== Stat5b (Signal transducer and activator of transcription 5B), Mus musculus ==

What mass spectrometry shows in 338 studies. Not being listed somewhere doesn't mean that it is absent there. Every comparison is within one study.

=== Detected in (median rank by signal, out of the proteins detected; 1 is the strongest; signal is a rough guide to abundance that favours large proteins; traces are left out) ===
blood myeloid cells | rank 180 of 6000 (1 study)
liver sinusoidal endothelial cells | rank 720 of 6500 (1 study)
left atrium | rank 660 of 5500 (1 study)
thymus | rank 790 of 7800 (3 studies, 250 to 820)
right atrium | rank 700 of 5500 (1 study)
spleen T cells | rank 570 of 3300 (1 study)
cytotoxic T cells | rank 980 of 6600 (5 studies, 920 to 3000)
liver endothelial cells | rank 840 of 4100 (1 study)
muscle | rank 800 of 3500 (1 study)
splenic CD4+ T cells | rank 560 of 1700 (1 study)
lung neutrophils | rank 910 of 4000 (2 studies, 610 to 1200)
AML cells | rank 1100 of 5600 (1 study)
spleen | rank 1200 of 6600 (11 studies, middle half 1000 to 1600)
rectus femoris muscle | rank 790 of 2700 (1 study)
blood basophils | rank 930 of 3700 (1 study)
hematopoietic progenitor cells | rank 1400 of 6600 (1 study)
naive CD8+ T cells | rank 1200 of 4700 (2 studies, 610 to 1800)
tibialis anterior muscle | rank 770 of 2000 (3 studies, 740 to 1000)
peritoneal macrophages | rank 1500 of 6800 (1 study)
activated B cells | rank 1600 of 7800 (2 studies, 670 to 2500)
flexor digitorum brevis muscle | rank 740 of 1700 (1 study)
diaphragm | rank 1400 of 6100 (1 study)
quadriceps muscle | rank 1300 of 4700 (2 studies, 750 to 1800)
triceps brachii muscle | rank 830 of 2000 (1 study)
neural retina | rank 1500 of 6200 (2 studies, 1200 to 1800)
gastrocnemius muscle | rank 1100 of 3400 (5 studies, 800 to 1400)
preosteoclasts | rank 1500 of 5600 (1 study)
spinal cord macrophages | rank 1900 of 8400 (1 study)
granulosa cells | rank 1200 of 3200 (1 study)
bone marrow neutrophils | rank 1300 of 4000 (3 studies, 800 to 1500)
heart left ventricle | rank 1500 of 5000 (3 studies, 970 to 2300)
skeletal muscle | rank 1300 of 3700 (12 studies, middle half 830 to 1400)
T cells | rank 1600 of 5100 (4 studies, 1000 to 2600)
Ba/F3 cells | rank 1600 of 5300 (2 studies, 1500 to 1700)
splenic red pulp macrophages | rank 1800 of 6400 (1 study)
extensor digitorum longus muscle | rank 1300 of 3400 (2 studies, 650 to 1900)
fetal liver HSPCs | rank 1400 of 3800 (1 study)
CD8+ T cells | rank 1800 of 6500 (13 studies, middle half 1200 to 2300)
bone marrow monocytes | rank 1500 of 4100 (1 study)
bone marrow | rank 1800 of 6200 (3 studies, 1600 to 3400)
spleen B cells | rank 1800 of 5900 (2 studies, 1100 to 2500)
hepatoma cells | rank 2200 of 8600 (1 study)
induced regulatory T cells | rank 1500 of 3800 (1 study)
Th2 cells | rank 2100 of 7200 (2 studies, 530 to 3600)
cortical thymic epithelial cells | rank 1300 of 2900 (1 study)
CD4+ T cells | rank 2000 of 6600 (8 studies, middle half 1400 to 2300)
Hoxb8-derived neutrophils | rank 1600 of 3900 (1 study)
B16 cells | rank 1900 of 5600 (1 study)
left ventricle | rank 1800 of 4900 (4 studies, 1400 to 2800)
lens | rank 1400 of 3100 (2 studies, 1300 to 1600)
bone marrow inflammatory monocytes | rank 2200 of 6700 (1 study)
activated T cells | rank 1300 of 2300 (1 study)
lung | rank 2100 of 6300 (14 studies, middle half 1800 to 3400)
lung tumor | rank 1900 of 5000 (2 studies)
Th17 cells | rank 1800 of 4600 (2 studies, 1500 to 2100)
dorsal root ganglion macrophages | rank 1200 of 1900 (1 study)
bone marrow-derived macrophages | rank 2100 of 6200 (7 studies, 1400 to 5200)
preCFU-E bone marrow progenitors | rank 1800 of 4400 (1 study)
preMegE bone marrow progenitors | rank 1800 of 4200 (1 study)
MPC3 cells | rank 1400 of 2500 (1 study)
hypothalamus | rank 2200 of 6300 (5 studies, 1800 to 3700)
heart | rank 1900 of 4400 (19 studies, middle half 1300 to 2200)
γδT17 cells | rank 2200 of 6100 (1 study)
right ventricle | rank 2000 of 5000 (2 studies, 1300 to 2700)
kidney glomerulus | rank 2700 of 8800 (1 study)
lens fiber cells | rank 1400 of 2300 (1 study)
soleus muscle | rank 2000 of 4500 (6 studies, 830 to 2800)
liver | rank 2200 of 5300 (58 studies, middle half 1500 to 2900)
ML-1 cells | rank 2500 of 7000 (1 study)
striatum | rank 2700 of 7800 (3 studies, 1700 to 3900)
lymph node T cells | rank 2600 of 7000 (1 study)
microglia | rank 2400 of 6300 (7 studies, 1400 to 3100)
colon | rank 2900 of 8800 (3 studies, 2600 to 3100)
thalamus | rank 2900 of 8800 (1 study)
leukemia stem cells | rank 2500 of 6100 (2 studies, 1600 to 3300)
pancreatic islets | rank 2700 of 7200 (4 studies, 2200 to 2800)
blood progenitor cells | rank 2900 of 8300 (1 study)
tenocytes | rank 2600 of 6200 (1 study)
cultured microglia | rank 2800 of 7000 (1 study)
retina | rank 2300 of 4500 (7 studies, 980 to 3000)
visceral adipose tissue | rank 3200 of 8700 (1 study)
gonadal adipose tissue | rank 2800 of 6400 (1 study)
aorta | rank 2300 of 4600 (2 studies, 1900 to 2800)
back skin | rank 2100 of 3600 (1 study)
naive CD4+ T cells | rank 2200 of 3800 (2 studies, 1200 to 3100)
IMG microglial cells | rank 3100 of 7700 (2 studies, 3000 to 3300)
BV-2 cells | rank 3300 of 8100 (1 study)
gonadal white adipocytes | rank 3200 of 7600 (1 study)
subcutaneous adipose tissue | rank 2900 of 6200 (2 studies, 2500 to 3300)
embryonic fibroblasts | rank 3000 of 6500 (10 studies, middle half 2200 to 4400)
LLC cells | rank 2700 of 5500 (1 study)
ovary | rank 3100 of 6900 (2 studies, 2900 to 3300)
forepaw | rank 2200 of 3500 (1 study)
kidney | rank 3100 of 6600 (10 studies, middle half 2300 to 3500)
B cells | rank 2900 of 6000 (3 studies, 1100 to 4400)
immortalized bone marrow-derived macrophages | rank 2500 of 4400 (1 study)
bEnd.3 cells | rank 2800 of 5600 (1 study)
spermatogonia | rank 3300 of 7300 (1 study)
NIH-3T3 cells | rank 3200 of 6800 (2 studies, 2200 to 4200)
cardiomyocytes | rank 3000 of 5800 (2 studies, 2600 to 3500)
marginal zone B cells | rank 2800 of 4900 (1 study)
fibroblasts | rank 2800 of 4800 (1 study)
splenic marginal zone B cells | rank 2800 of 4900 (1 study)
subcutaneous white adipose tissue | rank 3200 of 6100 (3 studies, 2900 to 4100)
Hoxb8 progenitor cells | rank 2800 of 4800 (1 study)
CLU177 cells | rank 2600 of 4100 (1 study)
peritoneal exudate cells | rank 2800 of 4700 (1 study)
alveolar type 2 cells | rank 2600 of 3700 (1 study)
LM3 cells | rank 3200 of 5800 (1 study)
intestine | rank 3700 of 7800 (2 studies, 3500 to 3900)
stomach | rank 3700 of 7700 (3 studies, 2400 to 3800)
cerebellum | rank 3500 of 6700 (4 studies, 3400 to 4000)
prefrontal cortex | rank 3300 of 6200 (1 study)
MIN6 cells | rank 3900 of 8300 (1 study)
activated CD4+ T cells | rank 2900 of 4600 (2 studies, 2800 to 3000)
bone marrow pro/pre-B cells | rank 2800 of 4200 (1 study)
Hepa 1-6 cells | rank 3900 of 7800 (1 study)
epididymal white adipose tissue | rank 3000 of 4800 (3 studies, 2300 to 4500)
T-cell blasts | rank 2900 of 4100 (1 study)
thoracic aorta | rank 4000 of 7900 (1 study)
brain | rank 3800 of 6800 (14 studies, middle half 2800 to 4300)
activated splenocytes | rank 3300 of 5000 (1 study)
spermatocytes | rank 3900 of 7000 (1 study)
Hoxb8-derived macrophages | rank 3300 of 5100 (2 studies, 2800 to 3900)
testis | rank 4000 of 7200 (1 study)
sciatic nerve | rank 4000 of 7100 (2 studies, 3500 to 4400)
forearm bone | rank 3800 of 6400 (1 study)
mast cells | rank 3800 of 6600 (1 study)
pelvis | rank 3700 of 6100 (1 study)
mIMCD3 cells | rank 3500 of 5400 (1 study)
somites | rank 4100 of 7500 (1 study)
anterior presomitic mesoderm | rank 4200 of 7500 (1 study)
macrophages | rank 3600 of 5500 (2 studies, 3300 to 3900)
kidney tubules | rank 3900 of 6600 (1 study)
dorsal root ganglion | rank 4300 of 7600 (2 studies, 3400 to 5100)
midbrain | rank 3500 of 5100 (1 study)
MutuDC cells | rank 4000 of 6400 (1 study)
astrocytes | rank 4100 of 6800 (2 studies, 3900 to 4300)
femur | rank 4000 of 6200 (1 study)
mammary xenograft tumor (Homo sapiens with Mus musculus) | rank 4600 of 8300 (1 study)
posterior presomitic mesoderm | rank 4400 of 7400 (1 study)
hippocampus | rank 4200 of 6800 (5 studies, 3200 to 4900)
small intestine | rank 4200 of 6900 (1 study)
brown adipose tissue | rank 4000 of 6000 (3 studies, 3500 to 4100)
distal colon | rank 4000 of 6000 (1 study)
proximal colon | rank 4000 of 5900 (1 study)
pancreas | rank 4700 of 7900 (1 study)
cerebral cortex | rank 4400 of 7000 (2 studies, 3900 to 4900)
cortex | rank 4400 of 6700 (1 study)
ileum | rank 4200 of 6100 (1 study)
pancreatic cancer cells | rank 4600 of 7100 (1 study)
cardiac outflow tract | rank 4400 of 6200 (1 study)
embryo head | rank 5000 of 7400 (1 study)
large intestine | rank 5000 of 7300 (1 study)
hepatocytes | rank 5100 of 7600 (3 studies, 1400 to 5200)
brain endothelial cells | rank 5100 of 7200 (1 study)
glomeruli | rank 6400 of 9700 (1 study)

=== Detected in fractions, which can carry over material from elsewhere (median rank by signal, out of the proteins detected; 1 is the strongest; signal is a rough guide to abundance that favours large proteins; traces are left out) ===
induced regulatory T cells, cell surface | rank 570 of 2400 (1 study)
heart left ventricle, soluble fraction | rank 1000 of 5500 (1 study)
liver, cytoplasm | rank 1300 of 6600 (1 study)
bone marrow, cytoplasm | rank 1700 of 7300 (1 study)
striatum, synaptosomes | rank 2000 of 7800 (1 study)
bone marrow, membranes | rank 2600 of 8900 (1 study)

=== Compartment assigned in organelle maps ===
cytoplasm | liver

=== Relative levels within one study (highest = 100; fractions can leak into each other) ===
left atrium 100, right atrium 87, right ventricle 36, left ventricle 21
liver 100, kidney 69, brain 55
thymus 100, spleen 14, lung 8
microglia 100, cultured microglia 55, BV-2 cells 42
liver 100, kidney 63, brain 55
bone marrow 100, spleen 99, gonadal adipose tissue 62, subcutaneous white adipose tissue 58, down to large intestine 24
cerebellum 100, tectum 84, olfactory bulb 84, striatum 68, down to hippocampus 35

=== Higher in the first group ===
primary B cells from mouse lymph nodes | activated vs naive | 2.1× (n=3)
splenic CD23+ B cells from mice, purified and stimulated in vitro | TLR9 ligand added vs none, in wild-type B cells stimulated with anti-IgM and anti-CD40 | 1.4× (n=4)
splenic CD23+ B cells from mice, purified and stimulated in vitro | TLR9 ligand added vs none, in Rock1 knockout B cells stimulated with anti-IgM and anti-CD40 | 1.4× (n=4)
B cells purified from lymph nodes of adult C57BL/6 mice | anti-IgM (40 h) vs naive | 1.9× (n=3)
B cells purified from lymph nodes of adult C57BL/6 mice | anti-IgM + anti-CD40 (40 h) vs naive | 1.9× (n=3)
B cells purified from lymph nodes of adult C57BL/6 mice | anti-IgM + anti-CD40 + IL-4 (40 h) vs naive | 3× (n=3)
B cells purified from lymph nodes of adult C57BL/6 mice | anti-IgM + IL-4 (40 h) vs naive | 2.7× (n=3)
mouse Ba/F3 cells expressing FLT3-ITD with the insertion in the juxtamembrane domain | quizartinib (24 h) vs untreated | 1.6× (n=4)
neutrophils differentiated from mouse Hoxb8 cells for 4 days vs mouse Hoxb8 cell-derived progenitors, before differentiation | day 4 neutrophils vs day 0 progenitors, control cells | 2.8× (n=3)
immortalized bone-marrow-derived macrophages from mice | extracellular lipid IVa vs extracellular Kdo2-lipid A (1 ng/mL, 24 h) | 2.4× (n=3)
cultured primary mouse mast cells | IL-4 vs untreated | 1.8× (n=4)
cultured primary mouse mast cells | IgE and IL-4 vs untreated | 1.8× (n=4)
cultured primary mouse mast cells | IL-4 and IL-33 vs untreated | 1.5× (n=4)
cultured primary mouse mast cells | IgE, IL-4 and IL-33 vs untreated | 1.6× (n=4)
MutuDC dendritic cell line from mouse | CpG vs mock | 1.5× (n=3)

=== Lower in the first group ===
membrane fraction of bone marrow cells from INR leukemic mice co-cultured with bone marrow endothelial cells | Compound 27 Elovl1 inhibitor (7 days) vs vehicle | 1.6× (n=3)
mouse CD8 T cells activated and expanded in culture for 8 days | Dot1l knockout vs wild type | 1.7× (n=4)
mouse CD8 T cells activated and expanded in culture for 8 days | SGC-0946 vs DMSO | 1.6× (n=4)
EpCAM+ colonic epithelial cells sorted from distal colon of C57BL/6 mice | wild-type C. rodentium-attached cells (6 dpi) vs uninfected | 1.4× (n=3)
EpCAM+ colonic epithelial cells sorted from distal colon of C57BL/6 mice | CRM12 C. rodentium-attached cells (6 dpi) vs uninfected | 1.5× (n=3)
corpus callosum of mice | lysolecithin lesion at 7 dpi vs no injection | quantified only in 0 dpi control (n=4)
mouse embryonic fibroblasts and early iPSC colonies during reprogramming with Yamanaka factors | CYLD-deficient vs wild-type, day 3 of reprogramming | 2× (n=3)
mouse embryonic fibroblasts and early iPSC colonies during reprogramming with Yamanaka factors | CYLD-deficient vs wild-type, day 4 of reprogramming | 2.2× (n=3)
gastrocnemius muscle of adult male mice | COX10 knockout vs wild type | 2.2× (n=3)
heart tissue of mice | heterozygous Chchd10 mutant knock-in vs wild type | 1.5× (n=4)
hearts of mice | AAV wild-type Rbm20 vs PBS, in wild-type mice | 1.3× (n=4)
immortalized mouse macrophages with CRISPR MARCKS knockout | LPS (24 h) vs untreated, in MARCKS knockout cells | 4.9× (n=3)
liver of BALB/c nude mice | SEKI melanoma xenograft cachexia vs tumour-free controls, females | 1.4× (n=2)
mouse embryonic fibroblast (MEF) cells | osmotic stress (sucrose 450 mosm/L, 24 h) vs control medium, both mock transfected | 2× (n=5)
mouse prostate cancer MPC3 cells | RNF185 shRNA knockdown vs empty pLKO vector control | 2.1× (n=3)
naive CD4+ T cells purified from spleens of mice | 24 h activation with anti-CD3/CD28 vs resting, young mice | 2× (n=3)
tibialis anterior skeletal muscle of adult mice | p300/CBP double knockout (day 3) vs wild type | 1.4× (n=3)
tibialis anterior skeletal muscle of adult mice | p300/CBP double knockout (day 5) vs wild type | 1.5× (n=3)
sorted male germ cells from mouse testis | zygotene vs leptotene spermatocytes | 3.5× (n=3)
sorted male germ cells from mouse testis | early pachytene vs zygotene spermatocytes | 1.9× (n=3)

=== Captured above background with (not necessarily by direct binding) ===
anti-HA pull-downs from mouse B3 pre-B cells | HA-IKZF1 wild-type pull-down vs control cells pull-down | quantified only in IKZF1 wild type (n=3)
anti-GR chromatin pull-downs from liver of mice on a high-fat diet vs anti-IgG chromatin pull-downs from liver of mice on a high-fat diet | GR ChIP vs IgG ChIP, high-fat diet | quantified only in HF GR (n=3)

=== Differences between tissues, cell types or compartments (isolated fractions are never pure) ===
extracellular vesicles from mouse 4T1 breast cancer cells | MoVes vs large EVs | 4.3× lower (n=3)
Mus musculus | cerebellum vs frontal cortex | 2× higher (n=8)
Mus musculus | GFP-positive interneurons vs GFP-negative cells, both sham | 2.7× higher (n=6)
Mus musculus | cTECs vs mTECs | 1.3× lower (n=3)
Mus musculus | dorsal spinal cord vs dorsal root ganglia | 2.9× higher (n=6)
Mus musculus nuclear extract | kidney vs liver, ZT4 | 2.6× lower (n=3)
Mus musculus nuclear extract | kidney vs liver, ZT7 | 2.8× lower (n=3)
heart tissue of mice | left atrium vs left ventricle | 4.3× higher (n=3)
Mus musculus | liver vs brain | 1.8× higher (n=2)
Mus musculus nuclear extract | lung vs liver, ZT7 | 1.7× lower (n=3)
heart tissue of mice | right atrium vs right ventricle | 2.4× higher (n=3)
Mus musculus | thymus vs spleen | 5.7× higher (n=3)

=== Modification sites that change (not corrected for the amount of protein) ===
S128 phosphorylation (P42232): mouse Ba/F3 pro-B cells expressing JAK2 | JAK2 V617F vs wild-type JAK2, both untreated | 2.9× higher (n=4)
S128 phosphorylation (P42232): mouse Ba/F3 cells expressing FLT3-ITD with the insertion in the juxtamembrane domain | quizartinib (24 h) vs untreated | 1.7× lower (n=4)
S128 phosphorylation (P42232): liver of mice | long-acting glucagon analogue vs vehicle, chow diet | 2.5× lower (n=4)
Y699 phosphorylation (P42232): mouse Ba/F3 pro-B cells expressing JAK2 | ruxolitinib and EPO vs EPO alone, wild-type JAK2 | 9.8× lower (n=4)
Y699 phosphorylation (P42232): ULK1/ULK2 double knockout mouse embryonic fibroblasts | HBSS starvation (1 h) vs fed DMEM, in ULK1-re-expressing cells | 18× lower (n=5)
Y699 phosphorylation (P42232): mouse NIH3T3 cell clones stably expressing human Erk1 | day 3 vs day 1 after plating, wild-type Erk1 | 6.4× higher (n=3)
Y699 phosphorylation (P42232): mouse NIH3T3 cell clones stably expressing human Erk1 | day 3 vs day 1 after plating, Erk1 R84S | 3.3× higher (n=3)
Y699 phosphotyrosine (P42232): mouse NMuMG mammary epithelial cells stably expressing the indicated construct | Fgfr2 lacking exon 18 vs full-length Fgfr2 | 5.4× lower (n=3)